== HNRNPA2B1 – Uncharacterized protein in Cavia porcellus ==

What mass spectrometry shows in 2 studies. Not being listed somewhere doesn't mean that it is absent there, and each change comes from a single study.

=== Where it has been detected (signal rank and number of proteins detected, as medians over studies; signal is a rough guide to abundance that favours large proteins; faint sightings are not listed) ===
- retina  no. 22 of 6600 (1 study)
- choroid  no. 73 of 6700 (1 study)
- sclera  no. 140 of 6100 (1 study)
- cochlea  no. 120 of 1300 (1 study)